Jon65Aii (Jonah 65Aii), Drosophila melanogaster [Q9VRS8]

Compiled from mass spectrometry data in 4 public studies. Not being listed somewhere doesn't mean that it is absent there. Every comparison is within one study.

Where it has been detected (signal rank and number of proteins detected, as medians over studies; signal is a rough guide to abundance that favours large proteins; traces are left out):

- midgut	no. 940 of 1400 (2 studies, 910 to 970)

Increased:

- whole third instar Drosophila melanogaster larvae; POLγ exonuclease-deficient mtDNA mutator vs tamas wild-type control: 4.7x (n=4)

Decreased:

- dissected guts of adult male Drosophila melanogaster; P. entomophila infection (6 h) vs uninfected: quantified only in male uninfected (n=5)
- dissected guts of adult male Drosophila melanogaster; P. entomophila infection (16 h) vs uninfected: quantified only in male uninfected (n=5)
- dissected guts of adult female Drosophila melanogaster; P. entomophila infection (16 h) vs uninfected: quantified only in female uninfected (n=5)